**SAUSA300_1225 (Aspartokinase), Staphylococcus aureus [A0A0H2XKG7]**

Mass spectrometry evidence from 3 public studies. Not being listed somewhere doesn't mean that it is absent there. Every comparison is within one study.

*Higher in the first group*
* 6 µM L15 (5 h) vs DMSO [Staphylococcus aureus USA300 Lac (JE2) cells]: 1.5× (n=4)
* 16 h vs 3 h of growth [cells of Staphylococcus aureus USA300 LAC grown in TSB]: 1.7× (n=4)
* growth on bovine serum vs growth on BHI [Staphylococcus aureus JE2 (MRSA) cultures grown on agar]: 3.3× (n=5)

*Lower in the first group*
* growth in milk vs growth on bovine serum [Staphylococcus aureus JE2 (MRSA) cultures grown on agar]: 1.7× (n=5)